== Proteome of human mesenchymal stem cell lines from umbilical cord, bone marrow and dental pulp [1-456 of 2736] ==

Mesenchymal stem cells are fibroblast-like stromal cells that can be grown from several tissues and are being tested as anti-inflammatory therapies, including for COVID-19. Here, lines derived from umbilical cord, bone marrow and dental pulp of different donors were expanded to passage 4, lysed in SDS buffer and analysed by label-free mass spectrometry. The list pools all lines, so it describes what cultured mesenchymal stem cells contain in general rather than any one tissue source.

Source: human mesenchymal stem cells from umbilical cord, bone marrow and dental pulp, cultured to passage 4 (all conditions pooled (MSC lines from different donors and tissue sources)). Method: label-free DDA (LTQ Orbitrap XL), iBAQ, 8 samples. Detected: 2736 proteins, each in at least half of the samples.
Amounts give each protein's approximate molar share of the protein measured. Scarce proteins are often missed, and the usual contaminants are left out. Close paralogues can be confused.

symbol,protein_id,share (%),found_in
VIM,P08670,9.5,8/8
ACTG1,P63261,4,8/8
H4C1,P62805,3.8,8/8
ANXA2/ANXA2P2,P07355,3.3,8/8
TUBA1B,P68363,2.3,8/8
TUBB4B,P68371,2.2,8/8
H2BC13/H2BC14/H2BC15/…,Q99880,2,8/8
H2AC14/H2AC12/H2AJ/…,Q99878,1.3,8/8
LMNA,P02545,1.1,8/8
H3C15,Q71DI3,1.1,8/8
MYH9,P35579,1,8/8
SERPINH1,P50454,0.91,8/8
RPS27A/UBC,P62979,0.81,8/8
HSPA5,P11021,0.75,8/8
PPIB,P23284,0.69,8/8
TUBB,P07437,0.64,8/8
EEF1A1/EEF1A1P5/EEF1A2,P68104,0.56,8/8
FLNA,P21333,0.54,8/8
ANXA5,P08758,0.54,8/8
MYL12A,P19105,0.53,8/8
ATP5F1B,P06576,0.52,8/8
ANXA1,P04083,0.51,8/8
ATP5F1A,P25705,0.49,8/8
RPL36,Q9Y3U8,0.49,8/8
GAPDH,P04406,0.48,8/8
SOD2,P04179,0.48,8/8
KRT8,P05787,0.45,8/8
RPL13,P26373,0.45,8/8
TUBB2B,Q9BVA1,0.44,8/8
HSP90B1,P14625,0.44,8/8
VDAC1,P21796,0.42,8/8
P4HB,P07237,0.42,8/8
CKAP4,Q07065,0.4,8/8
PDIA3,P30101,0.4,8/8
RPSA/RPSA2,P08865,0.37,8/8
CYB5R3,P00387,0.37,8/8
RPL23A,P62750,0.36,8/8
CTSD,P07339,0.36,8/8
RPS8,P62241,0.36,8/8
MDH2,P40926,0.36,8/8
RPS9,P46781,0.36,8/8
RPL14,P50914,0.36,8/8
RPL22,P35268,0.35,8/8
VDAC2,P45880,0.34,8/8
RPS3,P23396,0.34,8/8
SLC25A6,P12236,0.34,8/8
RPL18,Q07020,0.34,8/8
RPL7,P18124,0.33,8/8
RPL7A,P62424,0.32,8/8
H3C1,P68431,0.31,8/8
SLC25A3,Q00325,0.31,8/8
PDIA6,Q15084,0.3,8/8
H2BC21/H2BC3/H2BC17/…,Q16778,0.3,8/8
RPS14,P62263,0.29,8/8
CALD1,E9PGZ1,0.29,8/8
COL1A1,P02452,0.29,8/8
RPL27A,P46776,0.28,8/8
RPS16,P62249,0.28,8/8
RPL27,P61353,0.28,8/8
H1-2,P16403,0.28,8/8
TUBB6,Q9BUF5,0.27,8/8
RPS18,P62269,0.27,8/8
RPS13,P62277,0.27,8/8
ACTN1,A0A804HII9,0.27,8/8
PRDX1,Q06830,0.26,8/8
TGM2,P21980,0.26,8/8
CAVIN1,Q6NZI2,0.26,8/8
RPL12,P30050,0.25,8/8
RPL11,P62913,0.25,8/8
HSPA9,P38646,0.25,8/8
RPL6,Q02878,0.25,8/8
LGALS1,P09382,0.24,8/8
CALR,P27797,0.24,8/8
CANX,P27824,0.24,8/8
RPL5,P46777,0.24,8/8
RPLP0/RPLP0P6,P05388,0.24,8/8
HSPB1,P04792,0.24,8/8
HSPD1,P10809,0.23,8/8
RPL4,P36578,0.23,8/8
RPL9,P32969,0.23,8/8
RPL24,P83731,0.23,8/8
KRT18,P05783,0.23,8/8
THY1,P04216,0.22,8/8
RPL31,P62899,0.22,8/8
H3-3A/H3-4/H3-5,P84243,0.22,8/8
RPS6,P62753,0.21,8/8
SSR4,P51571,0.21,8/8
RPL13A,P40429,0.21,8/8
RPL35,P42766,0.2,8/8
RPS15A,P62244,0.2,8/8
TPM1,Q6ZN40,0.2,8/8
CLTC,Q00610,0.19,8/8
MYL6,P60660,0.19,8/8
H1-5,P16401,0.19,8/8
MT-CO2,P00403,0.18,8/8
PGRMC2,O15173,0.18,8/8
YWHAE,P62258,0.18,8/8
RPL30,P62888,0.18,8/8
RPL23,P62829,0.18,8/8
HSPA8,P11142,0.18,8/8
RPS19,P39019,0.18,8/8
RPL34,P49207,0.17,8/8
P4HA1,P13674,0.17,8/8
RACK1,P63244,0.17,8/8
TAGLN,Q01995,0.17,8/8
RPS27,P42677,0.16,8/8
SURF4,O15260,0.16,8/8
RPS11,P62280,0.16,8/8
PHB1,P35232,0.16,8/8
RPS2,P15880,0.16,8/8
RPS4X,P62701,0.16,8/8
RPN1,P04843,0.16,8/8
TMED9,Q9BVK6,0.15,8/8
RPS25,P62851,0.15,8/8
TMED10,P49755,0.15,8/8
CTSB,P07858,0.15,8/8
ATP5F1C,P36542,0.15,8/8
RPN2,P04844,0.15,8/8
MYADM,Q96S97,0.15,8/8
RPL18A,Q02543,0.15,8/8
HADHB,P55084,0.14,8/8
RPL26L1,Q9UNX3,0.14,8/8
IFITM3,Q01628,0.14,8/8
GNAI2,P04899,0.14,8/8
RPL10A,P62906,0.14,8/8
RAB7A,P51149,0.14,8/8
EEF1G,P26641,0.14,8/8
RPS24,P62847,0.13,8/8
SEC22B,O75396,0.13,8/8
DDOST,P39656,0.13,8/8
RTN4,Q9NQC3,0.13,8/8
RPS5,P46782,0.13,8/8
RPL3,P39023,0.13,8/8
COL1A2,P08123,0.13,8/8
SEPTIN11,Q9NVA2,0.13,8/8
RPS3A,P61247,0.13,8/8
PRDX3,P30048,0.13,8/8
RPL10,P27635,0.13,8/8
RPS26/RPS26P11,P62854,0.13,8/8
ARF4,P18085,0.13,8/8
ANXA6,P08133,0.13,8/8
HADHA,P40939,0.12,8/8
CAV1,Q03135,0.12,8/8
HNRNPC,P07910,0.12,8/8
YWHAZ,P63104,0.12,8/8
RPS7,P62081,0.12,8/8
EEF2,P13639,0.12,8/8
FHL2,Q14192,0.12,8/8
ATP5MF,P56134,0.12,8/8
MYL9,P24844,0.12,8/8
RAB6A,P20340,0.12,8/8
PLEC,Q15149,0.12,8/8
RPL21,P46778,0.12,8/8
CS,O75390,0.12,8/8
KRT19,P08727,0.12,8/8
SEPTIN7,Q16181,0.12,8/8
VCP,P55072,0.12,8/8
PKM,P14618,0.11,8/8
MVP,Q14764,0.11,8/8
P4HA2,O15460,0.11,8/8
NPM1,P06748,0.11,8/8
RPL15,P61313,0.11,8/8
RPS12,P25398,0.11,8/8
LRRC59,Q96AG4,0.11,8/8
RPL17,P18621,0.11,8/8
PRKCSH,P14314,0.11,8/8
SEPTIN2,Q15019,0.11,8/8
EEF1D,P29692,0.11,8/8
LDHA,P00338,0.11,8/8
RPS20,P60866,0.11,8/8
CD63,P08962,0.11,8/8
HNRNPK,P61978,0.1,8/8
DAD1,P61803,0.1,8/8
PCYOX1,Q9UHG3,0.1,8/8
ITGB1,P05556,0.1,8/8
COX4I1,P13073,0.1,8/8
GLUD1/GLUD2,P00367,0.1,8/8
RPL35A,P18077,0.1,8/8
VAT1,Q99536,0.1,8/8
ARL6IP5,O75915,0.1,8/8
EPHX1,P07099,0.1,8/8
HNRNPA2B1,P22626,0.099,8/8
VKORC1,Q9BQB6,0.099,8/8
ATP5PO,P48047,0.099,8/8
CALU,O43852,0.097,8/8
PHB2,Q99623,0.097,8/8
ARPC4,P59998,0.097,8/8
FN1,P02751,0.096,8/8
COL12A1,Q99715,0.095,8/8
RPS28,P62857,0.094,7/8
RPL32,P62910,0.093,8/8
PRAF2,O60831,0.092,8/8
LMAN2,Q12907,0.091,8/8
DPYSL3,Q14195,0.09,8/8
RPL19,P84098,0.089,8/8
GOT2,P00505,0.089,8/8
S100A11,P31949,0.088,8/8
SCARB2,Q14108,0.086,8/8
TUFM,P49411,0.086,8/8
SLC3A2,P08195,0.085,8/8
RPL8,P62917,0.085,8/8
STOM,P27105,0.085,8/8
HNRNPD,Q14103,0.085,8/8
PDIA4,P13667,0.084,8/8
SRSF3,P84103,0.084,8/8
SSR1,P43307,0.084,8/8
SPARC,P09486,0.083,8/8
PFN1,P07737,0.083,8/8
PLOD2,E7ETU9,0.083,8/8
GPX8,Q8TED1,0.083,8/8
CNN3,Q15417,0.083,8/8
CFL1,P23528,0.082,8/8
CNN2,Q99439,0.082,8/8
FLNB,O75369,0.081,8/8
SHMT2,P34897,0.081,8/8
NACA,Q13765,0.081,8/8
SRSF1,Q07955,0.08,8/8
APMAP,Q9HDC9,0.08,8/8
HSD17B10,Q99714,0.078,8/8
DPYSL2,Q16555,0.077,8/8
HSP90AB1,P08238,0.077,8/8
MGST3,O14880,0.077,8/8
RPL29,P47914,0.077,8/8
ACTB,P60709,0.076,8/8
PPIA,P62937,0.076,8/8
ATP5F1D,P30049,0.076,8/8
PRDX5,P30044,0.076,8/8
ACTR2,P61160,0.076,8/8
CAPZB,P47756,0.075,8/8
DLST,P36957,0.075,8/8
RPS23,P62266,0.074,8/8
CYCS,P99999,0.074,8/8
ETFB,P38117,0.074,8/8
ERP29,P30040,0.074,8/8
OAT,P04181,0.072,8/8
CD59,P13987,0.072,8/8
SLC25A5,P05141,0.072,8/8
RPL28,P46779,0.072,8/8
FKBP10,Q96AY3,0.072,8/8
MYOF,Q9NZM1,0.072,8/8
EEF1B2,P24534,0.072,8/8
PPIC,P45877,0.071,8/8
PABPC1,P11940,0.07,8/8
ERGIC1,Q969X5,0.07,8/8
LAMP1,P11279,0.07,8/8
PDLIM7,Q9NR12,0.069,8/8
IDH2,P48735,0.068,8/8
TUBA1C,Q9BQE3,0.068,8/8
ERLIN2,O94905,0.068,8/8
CAPZA1,P52907,0.068,8/8
SRPRB,Q9Y5M8,0.067,8/8
SQOR,Q9Y6N5,0.067,8/8
STT3A,P46977,0.067,8/8
SSBP1,Q04837,0.067,8/8
SRSF7,Q16629,0.066,8/8
ALDH2,P05091,0.066,8/8
SET/SETSIP,Q01105,0.065,8/8
SPCS3,P61009,0.065,8/8
RAB1A,P62820,0.065,8/8
HSD17B12,Q53GQ0,0.065,8/8
GNB2,P62879,0.064,8/8
MACROH2A1,O75367,0.064,8/8
GANAB,Q14697,0.064,8/8
RPS10/RPS10P5,P46783,0.064,8/8
ENO1,P06733,0.064,8/8
SEC61A1,C9JXC6,0.064,8/8
SLC25A11,Q02978,0.064,8/8
RPL38,P63173,0.064,8/8
NT5E,P21589,0.063,8/8
CTHRC1,Q96CG8,0.062,8/8
FLNC,Q14315,0.062,8/8
HNRNPU,Q00839,0.062,8/8
TPM3,P06753,0.062,8/8
AHNAK,Q09666,0.062,8/8
TPM4,P67936,0.062,8/8
EIF4A1,P60842,0.061,8/8
PRDX4,Q13162,0.06,8/8
ERP44,Q9BS26,0.06,8/8
COL6A3,P12111,0.06,8/8
GLS,O94925,0.06,8/8
PPP1CB,P62140,0.059,8/8
LMAN1,P49257,0.059,8/8
SYNCRIP,O60506,0.059,8/8
OSTC,Q9NRP0,0.058,8/8
GLB1,P16278,0.058,8/8
PCK2,Q16822,0.058,8/8
CCT8,P50990,0.058,8/8
RAB5C,P51148,0.058,8/8
UQCRC2,P22695,0.058,8/8
COPA,P53621,0.058,8/8
HNRNPM,P52272,0.057,8/8
MGST1,P10620,0.057,8/8
RAP1B/RAP1BL,P61224,0.057,8/8
IQGAP1,P46940,0.056,8/8
PGRMC1,O00264,0.056,8/8
RCN1,Q15293,0.056,8/8
ARCN1,P48444,0.056,8/8
MYDGF,Q969H8,0.056,8/8
PDHB,P11177,0.056,8/8
TXNDC5,Q8NBS9,0.056,8/8
PHGDH,O43175,0.055,8/8
SNRPD3,P62318,0.055,8/8
MYO1C,O00159,0.055,8/8
SLC1A5,Q15758,0.055,8/8
ATP5ME,P56385,0.055,8/8
TUBB8,Q3ZCM7,0.054,8/8
PYCR1,P32322,0.054,8/8
ATP2A2,P16615,0.054,8/8
SNRPD1,P62314,0.054,8/8
VDAC3,Q9Y277,0.054,8/8
ARL8B,Q9NVJ2,0.053,8/8
COPB2,P35606,0.053,8/8
ACAT1,P24752,0.053,8/8
ACAA2,P42765,0.053,8/8
ANXA11,P50995,0.053,8/8
COPG1,Q9Y678,0.053,8/8
CRTAP,O75718,0.052,8/8
FAP,Q12884,0.052,8/8
TCP1,P17987,0.052,8/8
COL6A1,P12109,0.052,8/8
YWHAQ,P27348,0.052,8/8
ACTR3,P61158,0.052,8/8
COPZ1,P61923,0.052,8/8
ALDH1L2,Q3SY69,0.052,8/8
TMED7,Q9Y3B3,0.052,8/8
ANPEP,P15144,0.051,8/8
HSD17B4,P51659,0.051,8/8
PCBP1,Q15365,0.05,8/8
SFXN3,Q9BWM7,0.05,8/8
BSG,P35613,0.05,8/8
LMNB2,Q03252,0.049,8/8
HSPE1,P61604,0.049,8/8
COPB1,P53618,0.049,8/8
SLC25A1,P53007,0.049,8/8
TMEM43,Q9BTV4,0.049,8/8
PLOD1,Q02809,0.048,8/8
NCL,P19338,0.048,8/8
MYH10,P35580,0.048,8/8
AP2B1,P63010,0.048,8/8
FKBP11,Q9NYL4,0.048,8/8
ECHS1,P30084,0.048,8/8
EDIL3,O43854,0.047,8/8
NUP205,Q92621,0.047,8/8
RTCB,Q9Y3I0,0.047,8/8
RUVBL1,Q9Y265,0.047,8/8
DDX17,Q92841,0.047,8/8
DECR1,Q16698,0.046,8/8
CCT3,P49368,0.046,8/8
SRSF2/SRSF8,Q01130,0.046,8/8
H2AZ2/H2AZ1,Q71UI9,0.046,8/8
ATL3,Q6DD88,0.046,8/8
DYNC1H1,Q14204,0.046,8/8
COPE,O14579,0.046,8/8
CORO1C,Q9ULV4,0.046,8/8
HNRNPA3,P51991,0.045,8/8
TPM2,P07951,0.045,8/8
CHCHD3,Q9NX63,0.045,8/8
SSR3,Q9UNL2,0.045,8/8
ILF2,Q12905,0.045,8/8
COL3A1,P02461,0.045,8/8
GBA1,P04062,0.044,8/8
GNB1,P62873,0.044,8/8
MOB4,Q9Y3A3,0.044,8/8
EIF2S1,P05198,0.044,8/8
TMBIM1,Q969X1,0.043,7/8
LONP1,P36776,0.043,8/8
RAB11B/RAB11A,Q15907,0.043,8/8
RUVBL2,Q9Y230,0.043,8/8
ARPC2,O15144,0.042,8/8
MTCH2,Q9Y6C9,0.042,8/8
EIF3F,O00303,0.041,8/8
RPS17,P08708,0.041,8/8
ATP5PB,P24539,0.041,8/8
SEC13,P55735,0.041,8/8
MLEC,Q14165,0.041,8/8
CYB5R1,Q9UHQ9,0.041,8/8
NDUFA4,O00483,0.041,8/8
TRAM1,Q15629,0.04,8/8
ALDH1B1,P30837,0.04,8/8
RRAS,P10301,0.04,8/8
STOML2,Q9UJZ1,0.04,8/8
CCT6A,P40227,0.04,8/8
RPS27L,Q71UM5,0.04,8/8
RAN,P62826,0.04,8/8
ETFA,P13804,0.04,8/8
TFRC,P02786,0.04,8/8
SLC25A24,Q6NUK1,0.039,8/8
SEPTIN9,Q9UHD8,0.039,8/8
CCT4,P50991,0.039,8/8
RRBP1,Q9P2E9,0.039,8/8
ESYT1,Q9BSJ8,0.039,8/8
ATP1A1,P05023,0.039,8/8
GPNMB,Q14956,0.039,8/8
HK1,P19367,0.039,8/8
TMEM109,Q9BVC6,0.039,8/8
CSRP1,P21291,0.039,8/8
COX5B,P10606,0.039,8/8
HEXB,P07686,0.039,8/8
ATP5MK,Q96IX5,0.039,8/8
THBS1,P07996,0.039,8/8
CCT7,Q99832,0.038,8/8
PDLIM4,P50479,0.038,8/8
TMEM33,P57088,0.038,8/8
ACTN4,O43707,0.038,8/8
COX6C,P09669,0.038,8/8
IMMT,Q16891,0.038,8/8
SNRPN/SNRPB,P63162,0.038,8/8
ANXA4,P09525,0.038,8/8
PSMA6,P60900,0.037,8/8
YWHAG,P61981,0.037,8/8
GSTK1,Q9Y2Q3,0.037,8/8
LASP1,Q14847,0.037,8/8
MAP1B,P46821,0.037,8/8
AP2A1,O95782,0.036,8/8
P3H1,Q32P28,0.036,8/8
SEC11A,P67812,0.036,8/8
ECH1,Q13011,0.036,8/8
SNRPD2,P62316,0.036,8/8
CD47,Q08722,0.036,8/8
H1-0,P07305,0.036,8/8
RELA,Q04206,0.036,8/8
LMNB1,P20700,0.036,8/8
ACADVL,P49748,0.036,8/8
CAMK2D,Q13557,0.036,8/8
DHX9,Q08211,0.036,8/8
TMEM167A,Q8TBQ9,0.036,8/8
PSMA7,O14818,0.036,8/8
ACOT13,Q9NPJ3,0.035,8/8
MSN,P26038,0.035,8/8
NONO,Q15233,0.035,8/8
SRSF6,Q13247,0.035,8/8
HP1BP3,Q5SSJ5,0.035,8/8
DCTN2,Q13561,0.035,8/8
SFPQ,P23246,0.035,8/8
VPS35,Q96QK1,0.035,8/8
ACTR1A,P61163,0.035,8/8
PRDX2,P32119,0.034,8/8
HNRNPF,P52597,0.034,8/8
EIF3E,P60228,0.034,8/8
ALDH18A1,P54886,0.034,8/8
COL6A2,P12110,0.034,8/8
TMED2,Q15363,0.034,8/8
COMT,P21964,0.034,8/8
NAPA,P54920,0.034,8/8
SPTAN1,Q13813,0.034,8/8
SPCS1,Q9Y6A9,0.034,8/8
TSPO,P30536,0.034,8/8
STX7,O15400,0.033,8/8
MEST,Q5EB52,0.033,8/8
EIF3L,Q9Y262,0.033,8/8
PRMT1,Q99873,0.033,8/8
HDLBP,Q00341,0.033,8/8
CCT2,P78371,0.033,8/8
RHOC,P08134,0.032,8/8
HEXA,P06865,0.032,8/8
KCTD12,Q96CX2,0.032,8/8

Vimentin, the intermediate filament typical of mesenchymal cells, is the most abundant protein, followed by actin, histones, annexin A2 and tubulins. The ER chaperones that process collagen and other secreted proteins, such as serpin H1 (HSP47), cyclophilin B, BiP and protein disulfide-isomerase, rank high, as expected for matrix-producing stromal cells. Because several donors and tissues are pooled, proteins made by only some lines may appear at intermediate levels.